## dri1, RNA-binding protein involved in heterochromatin assembly dri1 in Schizosaccharomyces pombe

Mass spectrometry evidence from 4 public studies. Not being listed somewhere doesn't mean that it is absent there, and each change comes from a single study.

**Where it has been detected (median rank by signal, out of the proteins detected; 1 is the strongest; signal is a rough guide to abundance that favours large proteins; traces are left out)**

* cultured cells [#1100 of 3000 (2 studies, 1000 to 1100)]

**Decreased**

* Schizosaccharomyces pombe whole-cell lysates | phosphate-free medium for 4 h vs before starvation | 1.5×
* Schizosaccharomyces pombe whole-cell lysates | phosphate-free medium for 8 h vs before starvation | 2.2×
* Schizosaccharomyces pombe whole-cell lysates | phosphate-free medium for 12 h vs before starvation | 2.9×
* Schizosaccharomyces pombe whole-cell lysates | phosphate-free medium for 24 h vs before starvation | 4.1×

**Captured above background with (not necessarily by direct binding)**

* anti-GFP pull-downs from Schizosaccharomyces pombe cells | Epe1-GFP pull-down vs untagged control | 2.3× (n=3)